## Staphylococcus aureus pepF (Oligoendopeptidase F) [A0A0H2XIW1]

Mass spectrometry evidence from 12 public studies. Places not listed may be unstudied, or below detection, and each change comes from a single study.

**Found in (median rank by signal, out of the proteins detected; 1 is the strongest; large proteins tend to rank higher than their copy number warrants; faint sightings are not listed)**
cultured cells	no. 180 of 1300 (10 studies, middle half 150 to 270)

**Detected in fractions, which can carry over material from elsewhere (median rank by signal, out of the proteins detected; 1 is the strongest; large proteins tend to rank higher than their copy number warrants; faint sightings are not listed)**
cultured cells, culture medium	no. 150 of 500 (3 studies, 120 to 220)

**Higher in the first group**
Staphylococcus aureus USA300 LAC wild-type cells grown in TSB | 500 µM 2,2-dipyridyl (6 h) vs untreated | 1.9× (n=3)
Staphylococcus aureus USA300 JE2 cultures in BHI broth | cefazolin (16 µg/mL) vs untreated | 2.2× (n=3)
Staphylococcus aureus JE2 (MRSA) cultures grown on agar | growth in milk vs growth on BHI | 1.6× (n=5)